## TGGT1_289690 – Glyceraldehyde-3-phosphate dehydrogenase in Toxoplasma gondii

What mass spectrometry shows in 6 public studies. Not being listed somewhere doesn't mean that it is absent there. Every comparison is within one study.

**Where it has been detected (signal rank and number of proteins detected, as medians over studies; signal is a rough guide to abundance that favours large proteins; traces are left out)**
cultured cells: no. 10 of 2600 (1 study)
tachyzoites: no. 17 of 4400 (3 studies, 14 to 20)

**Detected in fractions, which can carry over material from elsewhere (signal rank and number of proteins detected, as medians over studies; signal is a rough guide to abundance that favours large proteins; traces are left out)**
tachyzoites, secreted proteins: no. 6 of 610 (1 study)
tachyzoites, vesicle-depleted supernatant: no. 9 of 510 (1 study)
tachyzoites, ectosomes: no. 27 of 230 (1 study)
tachyzoites, exosomes: no. 37 of 320 (1 study)

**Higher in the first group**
Toxoplasma gondii infection vs uninfected, in cultured human cells: quantified only in infected (n=6)